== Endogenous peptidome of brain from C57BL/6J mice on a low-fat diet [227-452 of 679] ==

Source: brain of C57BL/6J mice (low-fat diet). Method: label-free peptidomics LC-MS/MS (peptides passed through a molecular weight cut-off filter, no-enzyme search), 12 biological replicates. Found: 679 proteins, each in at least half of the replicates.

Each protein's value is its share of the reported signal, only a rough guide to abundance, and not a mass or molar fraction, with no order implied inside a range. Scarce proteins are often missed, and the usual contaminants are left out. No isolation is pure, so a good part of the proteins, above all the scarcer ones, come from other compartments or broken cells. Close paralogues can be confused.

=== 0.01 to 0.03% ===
Aco2 (Aconitate hydratase, mitochondrial) [Q99KI0]: usual location: mitochondrion; Actr3 (Actin-related protein 3) [Q99JY9]: usual location: cytoplasm and cytoskeleton; Ak3 (GTP:AMP phosphotransferase AK3, mitochondrial) [Q9WTP7]: usual location: mitochondrion; Aldh7a1 (Alpha-aminoadipic semialdehyde dehydrogenase) [Q9DBF1]: usual location: cytoplasm and cytosol; Ank2 (Ankyrin-2) [Q8C8R3]: usual location: cytoplasm and cytoskeleton; Anp32b (Acidic leucine-rich nuclear phosphoprotein 32 family member B) [Q9EST5]: usual location: nucleus; Aplp1 (Amyloid beta precursor like protein 1) [Q03157]: usual location: cell membrane and cytoplasm; Apoa1 (Apolipoprotein A-I) [Q00623]: usual location: secreted; Arpc1a (Actin-related protein 2/3 complex subunit 1A) [Q9R0Q6]: usual location: cytoplasm and cytoskeleton; Arpc5l (Actin-related protein 2/3 complex subunit 5-like protein) [Q9D898]: usual location: cytoplasm and cytoskeleton; Atp5f1e (ATP synthase F(1) complex subunit epsilon, mitochondrial) [P56382]: usual location: mitochondrion; Atp5pb (ATP synthase peripheral stalk subunit b, mitochondrial) [Q9CQQ7]: usual location: mitochondrion; Atp6v1a (V-type proton ATPase catalytic subunit A) [P50516]: usual location: cytoplasm and cytosol; Atp6v1e1 (V-type proton ATPase subunit E 1) [P50518]: usual location: apical cell membrane and cytoplasmic vesicle; Atp6v1f (V-type proton ATPase subunit F) [Q9D1K2]: usual location: cytoplasmic vesicle and secretory vesicle; Atp6v1g1 (V-type proton ATPase subunit G 1) [Q9CR51]: usual location: apical cell membrane; Bin1 (Myc box-dependent-interacting protein 1) [O08539]: usual location: nucleus and cytoplasm; Ca2 (Carbonic anhydrase 2) [P00920]: usual location: cytoplasm and cell membrane; Calb2 (Calretinin) [Q08331]: usual location: synapse and cell projection; Carhsp1 (Calcium-regulated heat stable protein 1) [Q9CR86]: usual location: cytoplasm and p-body; Cd99l2 (CD99 antigen-like protein 2) [Q8BIF0]: usual location: cell membrane and cell junction; Cdc42ep2 (Cdc42 effector protein 2) [Q8JZX9]: usual location: endomembrane system and cytoplasm.
Clns1a (Methylosome subunit pICln) [Q61189]: usual location: cytoplasm and cytosol; Clu (Clusterin) [Q06890]: usual location: secreted and nucleus; Cox8a (Cytochrome c oxidase subunit 8A, mitochondrial) [Q64445]: usual location: mitochondrion; Cpe/Cpd (Carboxypeptidase E) [Q00493]: usual location: cytoplasmic vesicle and secretory vesicle; Cplx1 (Complexin-1) [P63040]: usual location: cytoplasm and cytosol; Cplx2 (Complexin-2) [P84086]: usual location: cytoplasm and cytosol; Crmp1 (Dihydropyrimidinase-related protein 1) [P97427]: usual location: cytoplasm and cytoskeleton; Ctsf (Cathepsin F) [Q9R013]: usual location: lysosome; D430041D05Rik (RIKEN cDNA D430041D05 gene) [D3YZ21]; Dazap2 (DAZ-associated protein 2) [Q9DCP9]: usual location: cytoplasm and nucleus; Dbn1 (Drebrin) [Q9QXS6]: usual location: cytoplasm and cell projection; Dek (Protein DEK) [Q7TNV0]: usual location: nucleus; Dld (Dihydrolipoyl dehydrogenase, mitochondrial) [O08749]: usual location: mitochondrion and nucleus; Dnajc6 (Auxilin) [Q80TZ3]: usual location: cytoplasmic vesicle and clathrin-coated vesicle; Dpysl3 (Dihydropyrimidinase-related protein 3) [Q62188]: usual location: cytoplasm and cell projection; Dynll2 (Dynein light chain 2, cytoplasmic) [Q9D0M5]: usual location: cytoplasm and cytoskeleton; Ecsit (Evolutionarily conserved signaling intermediate in Toll pathway, mitochondrial) [Q9QZH6]: usual location: cytoplasm and nucleus; Eno1 (Alpha-enolase) [P17182]: usual location: cytoplasm and cell membrane; Epn2 (Epsin-2) [Q8CHU3]: usual location: cytoplasm; Evi2a (Protein EVI2A) [P20934]: usual location: membrane; Fabp3 (Fatty acid-binding protein, heart) [P11404]: usual location: cytoplasm; Fgf1 (Fibroblast growth factor 1) [P61148]: usual location: secreted and cytoplasm.
Fth1 (Ferritin heavy chain) [P09528]: usual location: cytoplasm and cytoplasmic vesicle; G3bp1 (Ras GTPase-activating protein-binding protein 1) [P97855]: usual location: cytoplasm and cytosol; Gdap1 (Ganglioside-induced differentiation-associated protein 1) [O88741]: usual location: mitochondrion and cytoplasm; Glo1 (Lactoylglutathione lyase) [Q9CPU0]; Gorasp2 (Golgi reassembly-stacking protein 2) [Q99JX3]: usual location: Golgi and endoplasmic reticulum; Gpm6a (Neuronal membrane glycoprotein M6-a) [P35802]: usual location: cell membrane and cell projection; Hebp1 (Heme-binding protein 1) [Q9R257]: usual location: cytoplasm; Hmbox1 (Homeobox-containing protein 1) [Q8BJA3]: usual location: nucleus and cytoplasm; Hmgn2 (Non-histone chromosomal protein HMG-17) [P09602]: usual location: nucleus and cytoplasm; Hnrnpd (Heterogeneous nuclear ribonucleoprotein D0) [Q60668]: usual location: nucleus and cytoplasm; Hnrnpl (Heterogeneous nuclear ribonucleoprotein L) [Q8R081]: usual location: nucleus and nucleoplasm; Hopx (Homeodomain-only protein) [Q8R1H0]: usual location: nucleus and cytoplasm; Hpca/Hpcal1 (Neuron-specific calcium-binding protein hippocalcin) [P84075]: usual location: cytoplasm and cytosol; Hspa8 (Heat shock cognate 71 kDa protein) [P63017]: usual location: cytoplasm and melanosome; Hspa9 (Stress-70 protein, mitochondrial) [P38647]: usual location: mitochondrion and nucleus; Ina (Alpha-internexin) [P46660]; Letm1 (Mitochondrial proton/calcium exchanger protein) [Q9Z2I0]: usual location: mitochondrion; Lmtk2 (Serine/threonine-protein kinase LMTK2) [Q3TYD6]: usual location: membrane; Lrp1 (Prolow-density lipoprotein receptor-related protein 1) [Q91ZX7]: usual location: cell membrane and membrane; Mag (Myelin-associated glycoprotein) [P20917]: usual location: cell membrane and membrane raft; Man2b1 (Lysosomal alpha-mannosidase) [O09159]: usual location: lysosome; Mdh2 (Malate dehydrogenase, mitochondrial) [P08249]: usual location: mitochondrion.
Mia2 (Melanoma inhibitory activity protein 2) [Q91ZV0]: usual location: endoplasmic reticulum; Micos13 (MICOS complex subunit MIC13) [Q8R404]: usual location: mitochondrion; mt-Nd2 (NADH-ubiquinone oxidoreductase chain 2) [P03893]: usual location: mitochondrion; Mtatp6 (ATP synthase F(0) complex subunit a) [P00848]: usual location: mitochondrion; Myadm (Myeloid-associated differentiation marker) [O35682]: usual location: membrane; Myl12b/Myl9 (Myosin regulatory light chain 12B) [Q3THE2]; Nacad (NAC-alpha domain-containing protein 1) [Q5SWP3]: usual location: cytoplasm and nucleus; Napb (Beta-soluble NSF attachment protein) [P28663]: usual location: membrane; Napg (Gamma-soluble NSF attachment protein) [Q9CWZ7]: usual location: membrane and Golgi; Ndufa1 (NADH dehydrogenase [ubiquinone] 1 alpha subcomplex subunit 1) [O35683]: usual location: mitochondrion; Ndufa12 (NADH dehydrogenase [ubiquinone] 1 alpha subcomplex subunit 12) [Q7TMF3]: usual location: mitochondrion; Ndufb10 (NADH dehydrogenase [ubiquinone] 1 beta subcomplex subunit 10) [Q9DCS9]: usual location: mitochondrion; Ndufb11 (NADH dehydrogenase [ubiquinone] 1 beta subcomplex subunit 11, mitochondrial) [O09111]: usual location: mitochondrion; Ndufv2 (NADH dehydrogenase [ubiquinone] flavoprotein 2, mitochondrial) [Q9D6J6]: usual location: mitochondrion; Ndufv3 (NADH dehydrogenase [ubiquinone] flavoprotein 3, mitochondrial) [Q8BK30]: usual location: mitochondrion; Nenf (Neudesin) [Q9CQ45]: usual location: secreted and extracellular space; Nme1 (Nucleoside diphosphate kinase A) [P15532]: usual location: cytoplasm and nucleus; Nol3 (Nucleolar protein 3) [Q9D1X0]: usual location: cytoplasm and mitochondrion; Nsg1 (Neuronal vesicle trafficking-associated protein 1) [Q62092]: usual location: membrane and Golgi; Nsg2 (Neuronal vesicle trafficking-associated protein 2) [P47759]: usual location: membrane and Golgi; Paip2b (Polyadenylate-binding protein-interacting protein 2B) [Q91W45]; Park7 (Parkinson disease protein 7 homolog) [Q99LX0]: usual location: cell membrane and cytoplasm.
Pcbp2 (Poly(rC)-binding protein 2) [Q61990]: usual location: nucleus and cytoplasm; Pcp4 (Calmodulin regulator protein PCP4) [P63054]; Pea15 (Astrocytic phosphoprotein PEA-15) [Q62048]: usual location: cytoplasm; Pgk1 (Phosphoglycerate kinase 1) [P09411]: usual location: cytoplasm and cytosol; Pgp (Glycerol-3-phosphate phosphatase) [Q8CHP8]; Picalm (Phosphatidylinositol binding clathrin assembly protein) [A0A1L1SUR7]; Pnpo (Pyridoxine-5'-phosphate oxidase) [Q91XF0]; Ppp3r1 (Calcineurin subunit B type 1) [Q63810]: usual location: cytoplasm and cytosol; Ppt1 (Palmitoyl-protein thioesterase 1) [O88531]: usual location: lysosome and secreted; Prcc (Papillary Renal Cell carcinoma (Translocation-associated)) [Q9EQC8]; Psmb7 (Proteasome subunit beta type-7) [P70195]: usual location: cytoplasm and nucleus; Ptges3 (Prostaglandin E synthase 3) [Q9R0Q7]: usual location: cytoplasm; Ptma (Prothymosin alpha) [P26350]: usual location: nucleus; Ptprn (Receptor-type tyrosine-protein phosphatase-like N) [Q60673]: usual location: membrane and cytoplasmic vesicle; Rabac1 (Prenylated Rab acceptor protein 1) [Q9Z0S9]: usual location: cell membrane and cytoplasm; Rabif (Guanine nucleotide exchange factor MSS4) [Q91X96]; Ranbp1 (Ran-specific GTPase-activating protein) [P34022]; Rbm3 (RNA-binding protein 3) [O89086]: usual location: nucleus and cytoplasm; Rln3 (Relaxin-3) [Q8CHK2]: usual location: secreted; Rplp1 (Large ribosomal subunit protein P1) [P47955]; Rps19 (Small ribosomal subunit protein eS19) [Q9CZX8]: usual location: cytoplasm and nucleus; Rps28 (Small ribosomal subunit protein eS28) [P62858]: usual location: cytoplasm and cytosol.
Rps29 (Small ribosomal subunit protein uS14) [P62274]: usual location: cytoplasm and cytosol; Rtn3 (Reticulon-3) [Q9ES97]: usual location: endoplasmic reticulum and Golgi; Sf3b5 (Splicing factor 3B subunit 5) [Q923D4]: usual location: nucleus; Sfr1 (Swi5-dependent recombination DNA repair protein 1 homolog) [Q8BP27]: usual location: nucleus; Slc1a2 (Excitatory amino acid transporter 2) [P43006]: usual location: cell membrane; Slc23a2 (Solute carrier family 23 member 2) [Q9EPR4]: usual location: cell membrane; Slc32a1 (Vesicular inhibitory amino acid transporter) [O35633]: usual location: cytoplasmic vesicle membrane and presynapse; Snrpc (U1 small nuclear ribonucleoprotein C) [Q62241]: usual location: nucleus; Snx12 (Sorting nexin-12) [O70493]: usual location: membrane; Sort1 (Sortilin) [Q6PHU5]: usual location: Golgi and endosome membrane; Sparc (SPARC) [P07214]: usual location: secreted and extracellular space; Spock1 (Testican-1) [Q62288]: usual location: secreted and extracellular space; Srsf5 (Serine/arginine-rich splicing factor 5) [O35326]: usual location: nucleus; Stip1 (Stress-induced-phosphoprotein 1) [Q60864]: usual location: cytoplasm and nucleus; Sub1 (Activated RNA polymerase II transcriptional coactivator p15) [P11031]: usual location: nucleus; Sumo2 (Small ubiquitin-related modifier 2) [P61957]: usual location: nucleus and pml body; Syn2 (Synapsin-2) [Q64332]: usual location: synapse; Syp (Synaptophysin) [Q62277]: usual location: cytoplasmic vesicle and secretory vesicle; Tac3 (Tachykinin-3) [P55099]: usual location: secreted; Taco1 (Translational activator of cytochrome c oxidase 1) [Q8K0Z7]: usual location: mitochondrion; Tmem65 (Transmembrane protein 65) [Q4VAE3]: usual location: cell membrane and mitochondrion; Tomm22 (Mitochondrial import receptor subunit TOM22 homolog) [Q9CPQ3]: usual location: mitochondrion.
Tomm6 (Mitochondrial import receptor subunit TOM6 homolog) [Q9CQN3]: usual location: mitochondrion; Ubqln1 (Ubiquilin-1) [Q8R317]: usual location: nucleus and cytoplasm; Ubqln4 (Ubiquilin-4) [Q99NB8]: usual location: nucleus and cytoplasm; Umad1 (UMAP1-MVP12 associated (UMA) domain containing 1) [E0CXP6]; Uqcrh (Cytochrome b-c1 complex subunit 6, mitochondrial) [P99028]: usual location: mitochondrion; Vapb (Vesicle-associated membrane protein-associated protein B) [Q9QY76]: usual location: endoplasmic reticulum; Vdac2 (Non-selective voltage-gated ion channel VDAC2) [Q60930]: usual location: mitochondrion and membrane; Vdac3 (Non-selective voltage-gated ion channel VDAC3) [Q60931]: usual location: mitochondrion and membrane; Ywhag (14-3-3 protein gamma) [P61982]: usual location: cytoplasm and cytosol; Ywhah (14-3-3 protein eta) [P68510]: usual location: cytoplasm; Znrd2 (Protein ZNRD2) [P56873]: usual location: cytoplasm.

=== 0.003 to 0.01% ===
Acyp1 (Acylphosphatase-1) [P56376]; Agrp (Agouti-related protein) [P56473]: usual location: secreted and Golgi; Ak4 (Adenylate kinase 4, mitochondrial) [Q9WUR9]: usual location: mitochondrion; Akt1s1 (Proline-rich AKT1 substrate 1) [Q9D1F4]: usual location: cytoplasm and cytosol; Aplp2 (Amyloid beta precursor like protein 2) [Q06335]: usual location: cell membrane and nucleus; Asah1 (Acid ceramidase) [Q9WV54]: usual location: lysosome and secreted; Atp6v1h (V-type proton ATPase subunit H) [Q8BVE3]: usual location: cytoplasmic vesicle and clathrin-coated vesicle membrane; Atp8a1 (Phospholipid-transporting ATPase IA) [P70704]: usual location: cytoplasmic vesicle and secretory vesicle; Cbln3 (Cerebellin-3) [Q9JHG0]: usual location: endoplasmic reticulum and Golgi; Cdc42ep4 (Cdc42 effector protein 4) [Q9JM96]: usual location: endomembrane system and cytoplasm; Chchd10 (Coiled-coil-helix-coiled-coil-helix domain containing 10) [Q7TNL9]; Clint1 (Clathrin interactor 1) [Q99KN9]: usual location: cytoplasm and perinuclear region; Cnpy2 (Protein canopy homolog 2) [Q9QXT0]: usual location: endoplasmic reticulum; Coa3 (Cytochrome c oxidase assembly factor 3 homolog, mitochondrial) [Q9D2R6]: usual location: mitochondrion; Cox7a2 (Cytochrome c oxidase subunit 7A2, mitochondrial) [P48771]: usual location: mitochondrion; Cox7c (Cytochrome c oxidase subunit 7C, mitochondrial) [P17665]: usual location: mitochondrion; Csrp1 (Cysteine and glycine-rich protein 1) [P97315]: usual location: nucleus; Cstb (Cystatin-B) [Q62426]: usual location: cytoplasm; Ctss (Cathepsin S) [O70370]: usual location: lysosome and secreted; Cttn (Src substrate cortactin) [Q60598]: usual location: cytoplasm and cytoskeleton; Dnm1 (Dynamin-1) [P39053]: usual location: cell membrane and membrane; Dpp9 (Dipeptidyl peptidase 9) [Q8BVG4]: usual location: cytoplasm and cytosol; Eif4g1 (Eukaryotic translation initiation factor 4, gamma 1) [E9PVC6]; Elob (Elongin-B) [P62869]: usual location: nucleus; Ermn (Ermin) [Q5EBJ4]: usual location: cytoplasm and cytoskeleton; Fxn (Frataxin, mitochondrial) [O35943]: usual location: mitochondrion and cytoplasm.
Fxyd7 (FXYD domain-containing ion transport regulator 7) [P59648]: usual location: cell membrane; Galnt16 (Polypeptide N-acetylgalactosaminyltransferase 16) [Q9JJ61]: usual location: Golgi; Gm6793 (Heterogeneous nuclear ribonucleoprotein A3) [B2RXM2]; Gstp1/Gstp2 (Glutathione S-transferase P 1) [P19157]: usual location: cytoplasm and mitochondrion; Hcrt (Hypocretin neuropeptide precursor) [O55241]: usual location: rough endoplasmic reticulum and cytoplasmic vesicle; Hist2h2aa1 (Histone H2A type 2-A) [Q6GSS7]: usual location: nucleus and chromosome; Hnrnpk (Heterogeneous nuclear ribonucleoprotein K) [B2M1R6]; Hsp90aa1 (Heat shock protein HSP 90-alpha) [P07901]: usual location: nucleus and cytoplasm; Kcnb1 (Potassium voltage-gated channel subfamily B member 1) [Q03717]: usual location: cell membrane and perikaryon; Kcnc3 (Voltage-gated potassium channel KCNC3) [Q63959]: usual location: cell membrane and presynaptic cell membrane; Lamp1 (Lysosome-associated membrane glycoprotein 1) [P11438]: usual location: lysosome and endosome membrane; Lamp2 (Lysosome-associated membrane glycoprotein 2) [P17047]: usual location: lysosome and endosome membrane; Luzp2 (Leucine zipper protein 2) [Q8BGY3]: usual location: secreted; Man2b2 (Epididymis-specific alpha-mannosidase) [O54782]: usual location: secreted; Map1b (Microtubule-associated protein 1B) [P14873]: usual location: cytoplasm and cytoskeleton; Mlf2 (Myeloid leukemia factor 2) [Q99KX1]: usual location: cytoplasm and nucleus; Mrpl50 (Large ribosomal subunit protein mL50) [Q8VDT9]: usual location: mitochondrion; Mtco2 (Cytochrome c oxidase subunit 2) [P00405]: usual location: mitochondrion; Ndrg1 (Protein NDRG1) [Q62433]: usual location: cytoplasm and cytosol; Nfu1 (NFU1 iron-sulfur cluster scaffold homolog, mitochondrial) [Q9QZ23]: usual location: mitochondrion and cytoplasm; Nmb (Neuromedin-B) [Q9CR53]: usual location: secreted and cell projection; Nptxr (Neuronal pentraxin receptor) [Q99J85]: usual location: membrane; Nt5c (5'(3')-deoxyribonucleotidase, cytosolic type) [Q9JM14]: usual location: cytoplasm; Numbl (Numb-like protein) [O08919]: usual location: cytoplasm; P4hb (Protein disulfide-isomerase) [P09103]: usual location: endoplasmic reticulum and melanosome; Pdgfa (Platelet-derived growth factor subunit A) [P20033]: usual location: secreted.
Pgrmc1 (Membrane-associated progesterone receptor component 1) [O55022]: usual location: microsome membrane and endoplasmic reticulum; Phf24 (PHD finger protein 24) [Q80TL4]; Ppp1r17 (Protein phosphatase 1 regulatory subunit 17) [Q9Z2E4]; Ppp3ca (Protein phosphatase 3 catalytic subunit alpha) [P63328]: usual location: cytoplasm and cell membrane; Psmd2 (26S proteasome non-ATPase regulatory subunit 2) [Q8VDM4]; Rab11fip5 (Rab11 family-interacting protein 5) [A0A0N4SW73]; Rangap1 (Ran GTPase-activating protein 1) [P46061]: usual location: cytoplasm and nucleus; Scamp1 (Secretory carrier-associated membrane protein 1) [Q8K021]: usual location: Golgi and recycling endosome membrane; Scamp3 (Secretory carrier-associated membrane protein 3) [O35609]: usual location: membrane; Scamp5 (Secretory carrier-associated membrane protein 5) [Q9JKD3]: usual location: cell membrane and Golgi; Sdhc (Succinate dehydrogenase cytochrome b560 subunit, mitochondrial) [Q9CZB0]: usual location: mitochondrion; Sgta (Small glutamine-rich tetratricopeptide repeat-containing protein alpha) [Q8BJU0]: usual location: cytoplasm and nucleus; Sh3gl1 (Endophilin-A2) [Q62419]: usual location: cytoplasm and early endosome membrane; Sirpa (Tyrosine-protein phosphatase non-receptor type substrate 1) [P97797]: usual location: membrane; Slc27a4 (Long-chain fatty acid transport protein 4) [Q91VE0]: usual location: endoplasmic reticulum; Slc3a2 (Amino acid transporter heavy chain SLC3A2) [P10852]: usual location: apical cell membrane and cell membrane; Slc6a11 (Sodium- and chloride-dependent GABA transporter 3) [P31650]: usual location: cell membrane; Slc6a7 (Sodium-dependent proline transporter) [Q6PGE7]: usual location: synaptic cell membrane; Smap1 (Stromal membrane-associated protein 1) [Q91VZ6]: usual location: cell membrane; Sptbn1 (Spectrin beta chain, non-erythrocytic 1) [Q62261]: usual location: cytoplasm and cytoskeleton; Syngr1 (Synaptogyrin-1) [O55100]: usual location: cytoplasmic vesicle and secretory vesicle; Timm10 (Mitochondrial import inner membrane translocase subunit Tim10) [P62073]: usual location: mitochondrion; Tlr9 (Toll-like receptor 9) [Q9EQU3]: usual location: endoplasmic reticulum and endosome; Tomm7 (Mitochondrial import receptor subunit TOM7 homolog) [Q9D173]: usual location: mitochondrion; Tpm3-rs7 (Tropomyosin 3, related sequence 7) [D3Z2H9]; Tppp (Tubulin polymerization-promoting protein) [Q7TQD2]: usual location: Golgi and cytoplasm.
Tuba1a/Tuba3a (Tubulin alpha-1A chain) [P68369]: usual location: cytoplasm and cytoskeleton; Tuba4a (Tubulin alpha-4A chain) [P68368]: usual location: cytoplasm and cytoskeleton; Ubap2l (Ubiquitin-associated protein 2-like) [Q80X50]: usual location: nucleus and chromosome; Ube2n (Ubiquitin-conjugating enzyme E2 N) [P61089]: usual location: nucleus and cytoplasm; Wipf3 (WAS/WASL-interacting protein family member 3) [P0C7L0]: usual location: cytoplasm.